Title: Proteins in human abdominal drain fluid on the first day after gastrointestinal surgery without leakage (1 to 369 of 1476)

Abdominal drains placed during gastrointestinal surgery collect peritoneal fluid in the days after the operation. This fluid was sampled on postoperative day 1 from patients who did not develop an anastomotic leak, meaning the surgical join (anastomosis) held. It was digested and analysed by data-independent acquisition mass spectrometry.

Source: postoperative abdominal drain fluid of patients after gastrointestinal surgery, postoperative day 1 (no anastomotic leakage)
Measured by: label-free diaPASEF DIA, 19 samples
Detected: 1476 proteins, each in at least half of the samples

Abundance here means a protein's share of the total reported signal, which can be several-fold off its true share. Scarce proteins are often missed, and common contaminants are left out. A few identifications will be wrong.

ALB (Albumin): 5.2%; IGKC (Immunoglobulin kappa constant): 4.9%; HBB (Hemoglobin subunit beta): 4.3%; IGHG1 (Immunoglobulin heavy constant gamma 1): 3.8%; TF (Serotransferrin): 3.4%; HPX (Hemopexin): 3.3%; SERPINA1 (Alpha-1-antitrypsin): 2.3%; IGHG2 (Immunoglobulin heavy constant gamma 2): 2%; DEFA1/DEFA3 (Neutrophil defensin 1): 1.8%; HBD (Hemoglobin subunit delta): 1.6%; IGKV3-11 (Immunoglobulin kappa variable 3-11): 1.6%; SERPINA3 (Alpha-1-antichymotrypsin): 1.5%; C3 (Complement C3): 1.4%; IGHA1 (Immunoglobulin heavy constant alpha 1): 1.4%; HP/HPR (Haptoglobin): 1.4%; IGLL5 (Immunoglobulin lambda-like polypeptide 5): 1.2%; H4C1 (Histone H4): 1.2%; IGKV3-20 (Immunoglobulin kappa variable 3-20): 1.1%; FGB (Fibrinogen beta chain): 1.1%; A2M (Alpha-2-macroglobulin): 1%; ACTG2 (Actin, gamma-enteric smooth muscle): 0.98%; IGHM (Immunoglobulin heavy constant mu): 0.88%.
KNG1 (Kininogen-1): 0.84%; ACTB/ACTG1 (Actin, cytoplasmic 1): 0.84%; IGKV4-1 (Immunoglobulin kappa variable 4-1): 0.83%; S100A8 (Protein S100-A8): 0.81%; IGLC3 (Immunoglobulin lambda constant 3): 0.8%; HBA1 (Hemoglobin subunit alpha): 0.76%; SERPING1 (Plasma protease C1 inhibitor): 0.74%; A1BG (Alpha-1B-glycoprotein): 0.74%; C4A/C4B (Complement C4-A): 0.68%; GC (Vitamin D-binding protein): 0.66%; VTN (Vitronectin): 0.63%; ITIH2 (Inter-alpha-trypsin inhibitor heavy chain H2): 0.61%; FGG (Fibrinogen gamma chain): 0.58%; CA1 (Carbonic anhydrase 1): 0.57%; GAPDH (Glyceraldehyde-3-phosphate dehydrogenase): 0.56%; ITIH4 (Inter-alpha-trypsin inhibitor heavy chain H4): 0.54%; SERPINC1 (Antithrombin-III): 0.53%; APOA1 (Apolipoprotein A-I): 0.52%; CP (Ceruloplasmin): 0.51%; IGHG3 (Immunoglobulin heavy constant gamma 3): 0.51%; CFB (Complement factor B): 0.49%; IGKV3D-20 (Immunoglobulin kappa variable 3D-20): 0.49%.
TTR (Transthyretin): 0.47%; IGHV3-74 (Immunoglobulin heavy variable 3-74): 0.46%; CFH (Complement factor H): 0.45%; PLG (Plasminogen): 0.44%; IGHG4 (Immunoglobulin heavy constant gamma 4): 0.43%; FGA (Fibrinogen alpha chain): 0.42%; AHSG (Alpha-2-HS-glycoprotein): 0.42%; IGHV4-39/IGHV4-34/IGHV4-38-2 (Immunoglobulin heavy variable 4-39): 0.42%; S100A9 (Protein S100-A9): 0.42%; APOB (Apolipoprotein B-100): 0.41%; HRG (Histidine-rich glycoprotein): 0.41%; LYZ (Lysozyme C): 0.39%; C4BPA (C4b-binding protein alpha chain): 0.39%; AMBP (Protein AMBP): 0.39%; IGHV6-1 (Immunoglobulin heavy variable 6-1): 0.38%; LTF (Lactotransferrin): 0.37%; PRTN3 (Myeloblastin): 0.35%; AZGP1 (Zinc-alpha-2-glycoprotein): 0.34%; POTEKP (Putative beta-actin-like protein 3): 0.33%; IGHV3-23 (Immunoglobulin heavy variable 3-23): 0.32%; PRDX2 (Peroxiredoxin-2): 0.32%; GSN (Gelsolin): 0.31%.
ITIH1 (Inter-alpha-trypsin inhibitor heavy chain H1): 0.31%; APOH (Beta-2-glycoprotein 1): 0.3%; C9 (Complement component C9): 0.3%; SAA4 (Serum amyloid A-4 protein): 0.3%; SERPIND1 (Heparin cofactor 2): 0.29%; PFN1 (Profilin-1): 0.29%; IGKV1-5 (Immunoglobulin kappa variable 1-5): 0.29%; IGHV3-7 (Immunoglobulin heavy variable 3-7): 0.29%; CRP (C-reactive protein): 0.28%; ELANE (Neutrophil elastase): 0.27%; LCN2 (Neutrophil gelatinase-associated lipocalin): 0.27%; H2AC21 (Histone H2A type 2-B): 0.25%; APOC1 (Apolipoprotein C-I): 0.24%; F2 (Prothrombin): 0.24%; F12 (Coagulation factor XII): 0.24%; AFM (Afamin): 0.24%; ORM1 (Alpha-1-acid glycoprotein 1): 0.24%; SERPINA6 (Corticosteroid-binding globulin): 0.24%; H2BC12/H2BC12L/H2BC5/… (Histone H2B type 1-K): 0.23%; IGHA2 (Immunoglobulin heavy constant alpha 2): 0.22%; C1QC (Complement C1q subcomponent subunit C): 0.22%; IGHV2-70D (Immunoglobulin heavy variable 2-70D): 0.22%.
CA2 (Carbonic anhydrase 2): 0.2%; IGKV2-24 (Immunoglobulin kappa variable 2-24): 0.19%; CD5L (CD5 antigen-like): 0.19%; APOA4 (Apolipoprotein A-IV): 0.19%; CAT (Catalase): 0.18%; CAMP (Cathelicidin antimicrobial peptide): 0.18%; PON1 (Serum paraoxonase/arylesterase 1): 0.17%; APOE (Apolipoprotein E): 0.17%; ORM2 (Alpha-1-acid glycoprotein 2): 0.17%; AZU1 (Azurocidin): 0.17%; MPO (Myeloperoxidase): 0.17%; C4B (Complement C4-B): 0.17%; PKM (Pyruvate kinase PKM): 0.17%; CLU (Clusterin): 0.16%; JCHAIN (Immunoglobulin J chain): 0.16%; SERPINF2 (Alpha-2-antiplasmin): 0.16%; C5 (Complement C5): 0.16%; IGLV7-46/IGLV7-43 (Immunoglobulin lambda variable 7-46): 0.16%; RBP4 (Retinol-binding protein 4): 0.15%; APCS (Serum amyloid P-component): 0.15%; IGLV1-51 (Immunoglobulin lambda variable 1-51): 0.15%; H2AC4/H2AC11/H2AC7/… (Histone H2A type 1-B/E): 0.14%.
AGT (Angiotensinogen): 0.13%; IGHV3-64D (Immunoglobulin heavy variable 3-64D): 0.13%; C1QB (Complement C1q subcomponent subunit B): 0.13%; C1S (Complement C1s subcomponent): 0.13%; LDHA (L-lactate dehydrogenase A chain): 0.12%; S100A6 (Protein S100-A6): 0.12%; H3-7 (Histone H3-7): 0.12%; PPIA (Peptidyl-prolyl cis-trans isomerase A): 0.12%; ALDOA (Fructose-bisphosphate aldolase A): 0.12%; IGHV3-49 (Immunoglobulin heavy variable 3-49): 0.12%; CTSG (Cathepsin G): 0.12%; C8A (Complement component C8 alpha chain): 0.12%; PRDX6 (Peroxiredoxin-6): 0.12%; SLC4A1 (Band 3 anion transport protein): 0.11%; LUM (Lumican): 0.11%; FN1 (Fibronectin): 0.11%; APOD (Apolipoprotein D): 0.11%; HBG2 (Hemoglobin subunit gamma-2): 0.11%; CFI (Complement factor I): 0.11%; TIMP1 (Metalloproteinase inhibitor 1): 0.11%; LCP1 (Plastin-2): 0.1%; HBG1/HBG2 (Hemoglobin subunit gamma-1): 0.1%.
TKT (Transketolase): 0.1%; SERPINF1 (Pigment epithelium-derived factor): 0.1%; ENO1 (Alpha-enolase): 0.1%; C1QA (Complement C1q subcomponent subunit A): 0.1%; IGLL1 (Immunoglobulin lambda-like polypeptide 1): 0.098%; CORO1A (Coronin-1A): 0.098%; GPI (Glucose-6-phosphate isomerase): 0.095%; A0A0G2JRQ6 (Ig-like domain-containing protein): 0.094%; IGLV1-44/IGLV1-47 (Immunoglobulin lambda variable 1-44): 0.092%; FBLN1 (Fibulin-1): 0.091%; H1-4/H1-2 (Histone H1.4): 0.088%, seen in 18 of 19; PGLYRP2 (N-acetylmuramoyl-L-alanine amidase): 0.088%; IGKV3D-15 (Immunoglobulin kappa variable 3D-15): 0.088%; C2 (Complement C2): 0.087%; PGD (6-phosphogluconate dehydrogenase, decarboxylating): 0.086%; IGHV3OR16-12 (Immunoglobulin heavy variable 3/OR16-12 (non-functional)): 0.085%, seen in 17 of 19; APOL1 (Apolipoprotein L1): 0.085%; IGLV3-19 (Immunoglobulin lambda variable 3-19): 0.084%; IGHV1OR15-1 (Immunoglobulin heavy variable 1/OR15-1 (non-functional)): 0.084%; C7 (Complement component C7): 0.084%; IGHV3-33 (Immunoglobulin heavy variable 3-33): 0.082%; HSPA8 (Heat shock cognate 71 kDa protein): 0.082%.
KLKB1 (Plasma kallikrein): 0.081%; LRG1 (Leucine-rich alpha-2-glycoprotein): 0.08%; IGLV8-61 (Immunoglobulin lambda variable 8-61): 0.078%, seen in 18 of 19; H1-5 (Histone H1.5): 0.076%, seen in 18 of 19; BLVRB (Flavin reductase (NADPH)): 0.076%; SERPINA4 (Kallistatin): 0.075%; RUVBL2 (RuvB-like 2): 0.075%; C6 (Complement component C6): 0.074%; IGHV5-10-1 (Immunoglobulin heavy variable 5-10-1): 0.074%, seen in 15 of 19; C8B (Complement component C8 beta chain): 0.071%; PGK1 (Phosphoglycerate kinase 1): 0.071%; MMP9 (Matrix metalloproteinase-9): 0.071%; FCN3 (Ficolin-3): 0.07%; HNRNPAB (Heterogeneous nuclear ribonucleoprotein A/B): 0.07%, seen in 18 of 19; IGLV1-40 (Immunoglobulin lambda variable 1-40): 0.069%; ARHGDIB (Rho GDP-dissociation inhibitor 2): 0.069%; IGHV5-51 (Immunoglobulin heavy variable 5-51): 0.067%; SERPINB1 (Leukocyte elastase inhibitor): 0.066%; CLEC3B (Tetranectin): 0.066%; TPI1 (Triosephosphate isomerase): 0.064%; SAA1/SAA2 (Serum amyloid A-1 protein): 0.064%; YWHAZ (14-3-3 protein zeta/delta): 0.063%.
IGHV3-38 (Probable non-functional immunoglobulin heavy variable 3-38): 0.061%; CFL1 (Cofilin-1): 0.06%; RAC2 (Ras-related C3 botulinum toxin substrate 2): 0.059%; LBP (Lipopolysaccharide-binding protein): 0.059%; PROS1 (Vitamin K-dependent protein S): 0.059%; PGLYRP1 (Peptidoglycan recognition protein 1): 0.059%; ITGB2 (Integrin beta-2): 0.058%; IGKV1D-33/IGKV1-33 (Immunoglobulin kappa variable 1D-33): 0.058%; IGFALS (Insulin-like growth factor-binding protein complex acid labile subunit): 0.056%; ITIH3 (Inter-alpha-trypsin inhibitor heavy chain H3): 0.056%; SAA2 (Serum amyloid A-2 protein): 0.055%; ARPC5 (Actin-related protein 2/3 complex subunit 5): 0.055%; C1R (Complement C1r subcomponent): 0.054%; GPX3 (Glutathione peroxidase 3): 0.054%; MSN (Moesin): 0.054%; CPN2 (Carboxypeptidase N subunit 2): 0.053%; IGLV9-49 (Immunoglobulin lambda variable 9-49): 0.053%; HPR (Haptoglobin-related protein): 0.052%; SELENBP1 (Methanethiol oxidase): 0.052%; SERPINA7 (Thyroxine-binding globulin): 0.052%; RNASE3 (Eosinophil cationic protein): 0.052%; BPGM (Bisphosphoglycerate mutase): 0.052%.
MNDA (Myeloid cell nuclear differentiation antigen): 0.052%; IGHV3-72 (Immunoglobulin heavy variable 3-72): 0.051%; IGKV1-17 (Immunoglobulin kappa variable 1-17): 0.05%; TALDO1 (Transaldolase): 0.05%; CST3 (Cystatin-C): 0.049%; PLTP (Phospholipid transfer protein): 0.049%; HSPA1A/HSPA1B (Heat shock 70 kDa protein 1A): 0.048%; PON3 (Serum paraoxonase/lactonase 3): 0.048%; IGKV2-28/IGKV2D-28 (Immunoglobulin kappa variable 2-28): 0.048%; EEF1A1/EEF1A2/EEF1A1P5 (Elongation factor 1-alpha 1): 0.048%; LDHB (L-lactate dehydrogenase B chain): 0.048%; IGHV3-9 (Immunoglobulin heavy variable 3-9): 0.047%; RHOA (Transforming protein RhoA): 0.047%; CFD (Complement factor D): 0.047%; CFHR1 (Complement factor H-related protein 1): 0.046%; CD14 (Monocyte differentiation antigen CD14): 0.046%; HABP2 (Factor VII-activating protease): 0.046%; PRDX5 (Peroxiredoxin-5, mitochondrial): 0.045%; CAP1 (Adenylyl cyclase-associated protein 1): 0.044%; GSTP1 (Glutathione S-transferase P): 0.044%; CKM (Creatine kinase M-type): 0.044%; RAN (GTP-binding nuclear protein Ran): 0.043%.
GSTO1 (Glutathione S-transferase omega-1): 0.043%; C8G (Complement component C8 gamma chain): 0.042%; CFP (Properdin): 0.041%; ACTR2 (Actin-related protein 2): 0.041%; SELENOP (Selenoprotein P): 0.041%; ANXA1 (Annexin A1): 0.041%; IGHV3-15 (Immunoglobulin heavy variable 3-15): 0.041%; ARF3/ARF1 (ADP-ribosylation factor 3): 0.041%; CPN1 (Carboxypeptidase N catalytic chain): 0.04%; PGAM2/PGAM1 (Phosphoglycerate mutase 2): 0.04%; IGLV2-23 (Immunoglobulin lambda variable 2-23): 0.04%, seen in 14 of 19; IGHV3-64 (Immunoglobulin heavy variable 3-64): 0.039%; UBB/UBC/RPS27A/… (Polyubiquitin-B): 0.038%; PRDX1 (Peroxiredoxin-1): 0.037%; IGHV2-26 (Immunoglobulin heavy variable 2-26): 0.037%; ANXA3 (Annexin A3): 0.036%; MACROH2A1 (Core histone macro-H2A.1): 0.036%; IGHV1-2 (Immunoglobulin heavy variable 1-2): 0.035%; ECM1 (Extracellular matrix protein 1): 0.035%; FLNA (Filamin-A): 0.035%; PARK7 (Parkinson disease protein 7): 0.035%; ATRN (Attractin): 0.035%.
APOC3 (Apolipoprotein C-III): 0.034%; ACTBL2 (Beta-actin-like protein 2): 0.034%, seen in 17 of 19; S100A4 (Protein S100-A4): 0.034%; RAP1B/RAP1A (Ras-related protein Rap-1b): 0.034%; GCA (Grancalcin): 0.034%; APOA2 (Apolipoprotein A-II): 0.034%; IGHV3-13 (Immunoglobulin heavy variable 3-13): 0.034%; CA3 (Carbonic anhydrase 3): 0.034%; CPB2 (Carboxypeptidase B2): 0.034%; MYH9 (Myosin-9): 0.033%; EFEMP1 (EGF-containing fibulin-like extracellular matrix protein 1): 0.033%; MIF (Macrophage migration inhibitory factor): 0.033%; ARPC4 (Actin-related protein 2/3 complex subunit 4): 0.033%; MMP8 (Neutrophil collagenase): 0.033%; MDH1 (Malate dehydrogenase, cytoplasmic): 0.033%; APOM (Apolipoprotein M): 0.033%; ARHGAP25 (Rho GTPase-activating protein 25): 0.033%, seen in 17 of 19; ARF4/ARF5 (ADP-ribosylation factor 4): 0.033%; WDR1 (WD repeat-containing protein 1): 0.032%; F9 (Coagulation factor IX): 0.032%; YWHAB (14-3-3 protein beta/alpha): 0.032%; ARPC2 (Actin-related protein 2/3 complex subunit 2): 0.032%.
NME1/NME2 (Nucleoside diphosphate kinase A): 0.032%; SOD3 (Extracellular superoxide dismutase [Cu-Zn]): 0.032%; BPI (Bactericidal permeability-increasing protein): 0.031%; PNP (Purine nucleoside phosphorylase): 0.031%; S100A12 (Protein S100-A12): 0.031%, seen in 18 of 19; H3C1/H3-3A/H3-4/… (Histone H3.1): 0.03%, seen in 16 of 19; ANK1 (Ankyrin-1): 0.029%; TXN (Thioredoxin): 0.029%; VCP (Transitional endoplasmic reticulum ATPase): 0.029%; IGLV3-21 (Immunoglobulin lambda variable 3-21): 0.029%; CAPZB (F-actin-capping protein subunit beta): 0.029%; ALAD (Delta-aminolevulinic acid dehydratase): 0.028%; MYL12B/MYL12A (Myosin regulatory light chain 12B): 0.028%, seen in 18 of 19; G6PD (Glucose-6-phosphate 1-dehydrogenase): 0.028%; IGLV2-18 (Immunoglobulin lambda variable 2-18): 0.028%; QSOX1 (Sulfhydryl oxidase 1): 0.028%; SLC2A1 (Solute carrier family 2, facilitated glucose transporter member 1): 0.028%; IGHV4-28 (Immunoglobulin heavy variable 4-28): 0.028%; HMGB2 (High mobility group protein B2): 0.028%; CLIC1 (Chloride intracellular channel protein 1): 0.027%; VIM (Vimentin): 0.027%, seen in 18 of 19; ACTR3 (Actin-related protein 3): 0.027%.
IGHV3-43 (Immunoglobulin heavy variable 3-43): 0.027%, seen in 15 of 19; SERPINA10 (Protein Z-dependent protease inhibitor): 0.027%; EPB42 (Protein 4.2): 0.027%; CFHR2 (Complement factor H-related protein 2): 0.026%, seen in 18 of 19; LPA (Apolipoprotein(a)): 0.026%; ADIPOQ (Adiponectin): 0.026%; GPLD1 (Phosphatidylinositol-glycan-specific phospholipase D): 0.026%; SH3BGRL3 (SH3 domain-binding glutamic acid-rich-like protein 3): 0.025%; FETUB (Fetuin-B): 0.025%; LTA4H (Leukotriene A-4 hydrolase): 0.025%; CAPN1 (Calpain-1 catalytic subunit): 0.025%; F10 (Coagulation factor X): 0.025%; PSME1 (Proteasome activator complex subunit 1): 0.024%; THBS1 (Thrombospondin-1): 0.024%; GYG1 (Glycogenin-1): 0.024%; ARPC3 (Actin-related protein 2/3 complex subunit 3): 0.024%; ARPC1B (Actin-related protein 2/3 complex subunit 1B): 0.024%; PYGL (Glycogen phosphorylase, liver form): 0.024%; AK1 (Adenylate kinase isoenzyme 1): 0.024%; PEBP1 (Phosphatidylethanolamine-binding protein 1): 0.023%; SPTA1 (Spectrin alpha chain, erythrocytic 1): 0.023%; SPTB (Spectrin beta chain, erythrocytic): 0.023%.
ANXA2 (Annexin A2): 0.023%; BCHE (Cholinesterase): 0.023%; OGN (Mimecan): 0.023%; PRG4 (Proteoglycan 4): 0.023%; SHBG (Sex hormone-binding globulin): 0.023%; ACTN1 (Alpha-actinin-1): 0.023%; SOD1 (Superoxide dismutase [Cu-Zn]): 0.022%; STOM (Stomatin): 0.022%; IGLV2-33 (Probable non-functional immunoglobulin lambda variable 2-33): 0.022%; IGKV6-21 (Immunoglobulin kappa variable 6-21): 0.022%; PPIB (Peptidyl-prolyl cis-trans isomerase B): 0.022%; HSP90AB1 (Heat shock protein HSP 90-beta): 0.022%; HSP90AA1 (Heat shock protein HSP 90-alpha): 0.022%; YWHAG (14-3-3 protein gamma): 0.022%; SERPINA5 (Plasma serine protease inhibitor): 0.022%; ACP1 (Low molecular weight phosphotyrosine protein phosphatase): 0.022%; LGALS3BP (Galectin-3-binding protein): 0.022%; C1RL (Complement C1r subcomponent-like protein): 0.022%; IGHD (Immunoglobulin heavy constant delta): 0.022%, seen in 17 of 19; TGFBI (Transforming growth factor-beta-induced protein ig-h3): 0.021%; NAMPT (Nicotinamide phosphoribosyltransferase): 0.021%; CAPN2 (Calpain-2 catalytic subunit): 0.021%.
SNCA (Alpha-synuclein): 0.021%; F11 (Coagulation factor XI): 0.021%; GSR (Glutathione reductase, mitochondrial): 0.021%; EEF2 (Elongation factor 2): 0.021%; F13B (Coagulation factor XIII B chain): 0.02%; GDI2 (Rab GDP dissociation inhibitor beta): 0.02%; CHI3L1 (Chitinase-3-like protein 1): 0.02%; APMAP (Adipocyte plasma membrane-associated protein): 0.02%; NCF1B/NCF1 (Putative neutrophil cytosol factor 1B): 0.02%; AHCY (Adenosylhomocysteinase): 0.02%; VWF (von Willebrand factor): 0.02%; CLTC (Clathrin heavy chain 1): 0.02%; CALR (Calreticulin): 0.02%; RAB6A/RAB6B (Ras-related protein Rab-6A): 0.02%; VCL (Vinculin): 0.02%; HMGB1 (High mobility group protein B1): 0.02%; SELL (L-selectin): 0.02%; FERMT3 (Fermitin family homolog 3): 0.02%; DDT (D-dopachrome decarboxylase): 0.019%; IGHV1-18 (Immunoglobulin heavy variable 1-18): 0.019%; LYVE1 (Lymphatic vessel endothelial hyaluronic acid receptor 1): 0.019%; CTSB (Cathepsin B): 0.019%.
EFHD2 (EF-hand domain-containing protein D2): 0.019%; PSMA7 (Proteasome subunit alpha type-7): 0.019%; GNAI2 (Guanine nucleotide-binding protein G(i) subunit alpha-2): 0.019%; IGLV3-16/IGLV3-10 (Immunoglobulin lambda variable 3-16): 0.019%, seen in 18 of 19; PSMA1 (Proteasome subunit alpha type-1): 0.019%; CCT8 (T-complex protein 1 subunit theta): 0.019%; ITGAM (Integrin alpha-M): 0.018%; IGLV3-9 (Immunoglobulin lambda variable 3-9): 0.018%; HGFAC (Hepatocyte growth factor activator serine protease): 0.018%; CNDP1 (Beta-Ala-His dipeptidase): 0.018%; RAB5A/RAB5C/RAB5B (Ras-related protein Rab-5A): 0.018%; CAPG (Macrophage-capping protein): 0.018%; B2M (Beta-2-microglobulin): 0.018%; CD44 (CD44 antigen): 0.018%; HNRNPA2B1 (Heterogeneous nuclear ribonucleoproteins A2/B1): 0.018%; PCBP1 (Poly(rC)-binding protein 1): 0.018%; COTL1 (Coactosin-like protein): 0.018%.

The most abundant proteins are plasma proteins: albumin, immunoglobulins, transferrin, hemopexin, protease inhibitors and complement. This fits an exudate derived largely from blood. Hemoglobin chains and carbonic anhydrase 1 point to red cells from surgical bleeding, neutrophil defensins and S100-A8 to inflammatory cells, and smooth-muscle gamma-enteric actin to gut wall tissue.